Title: Zea mays P93804 (Phosphoglucomutase, cytoplasmic 1)

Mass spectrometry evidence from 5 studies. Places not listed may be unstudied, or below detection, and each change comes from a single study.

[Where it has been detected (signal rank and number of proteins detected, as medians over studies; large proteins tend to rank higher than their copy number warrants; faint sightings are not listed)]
- root: #140 of 1600 (4 studies, 53 to 230)
- leaf: #220 of 1400 (2 studies, 200 to 250)
- embryo: #270 of 1700 (1 study)
- callus: #280 of 1400 (1 study)

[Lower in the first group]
- callus induced from mature embryo (one month) vs mature embryo [callus induced in culture from mature zygotic embryos of maize Tuxpeño VS-535 vs mature zygotic embryos of maize Tuxpeño VS-535]: 1.7-fold (n=3)
- live vs autoclaved Andropogon inoculum, both under drought [roots of greenhouse-grown maize plants inoculated with Andropogon virginicus soil rhizobiota]: 1.5-fold (n=3)